# Interfascicular matrix versus fascicles in human anterior tibialis tendon from middle-aged donors

The anterior tibialis is a positional tendon that does not act as an energy store. Its interfascicular matrix and collagen fascicles were laser-microdissected from tendons of donors aged 31 to 58 and compared by label-free LC-MS/MS.

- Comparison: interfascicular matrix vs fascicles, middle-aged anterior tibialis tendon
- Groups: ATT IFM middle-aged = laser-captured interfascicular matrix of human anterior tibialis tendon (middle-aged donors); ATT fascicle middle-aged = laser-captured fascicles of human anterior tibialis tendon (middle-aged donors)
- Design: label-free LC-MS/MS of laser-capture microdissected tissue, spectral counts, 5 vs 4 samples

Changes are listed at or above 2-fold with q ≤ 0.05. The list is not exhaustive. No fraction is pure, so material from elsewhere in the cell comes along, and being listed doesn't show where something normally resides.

Of 243 proteins tested, 8 were higher and 4 lower in “ATT IFM middle-aged” than in “ATT fascicle middle-aged”.

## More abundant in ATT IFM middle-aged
Prelamin-A/C (LMNA): 22x, 5/5 agree; Fibrillin-1 (FBN1): 4.4x, 5/5 agree; Annexin A2 (ANXA2): 3.7x, 5/5 agree; Histone H4 (H4C1): 3.3x, 5/5 agree; Collagen alpha-2(VI) chain (COL6A2): 2.4x, 5/5 agree; Collagen alpha-1(VI) chain (COL6A1): 2.2x, 5/5 agree.

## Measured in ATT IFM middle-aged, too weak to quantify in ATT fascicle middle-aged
Basement membrane-specific heparan sulfate proteoglycan core protein (HSPG2): 5/5 replicates; Myosin-9 (MYH9): 5/5 replicates.

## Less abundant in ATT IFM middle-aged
Collagen alpha-1(XII) chain (COL12A1): 12x, 5/5 agree; Cartilage intermediate layer protein 2 (CILP2): 9x, 5/5 agree; Immunoglobulin kappa light chain (P0DOX7): 3.4x, 5/5 agree; Fibromodulin (FMOD): 3.4x, 5/5 agree.

The interfascicular matrix is richer in lamin A/C, annexin A2, histone H4, fibrillin-1, collagen VI and perlecan, consistent with more cells and a microfibrillar, pericellular matrix. Collagen XII, CILP2 and fibromodulin, which are associated with the densely packed collagen of fascicles, are lower.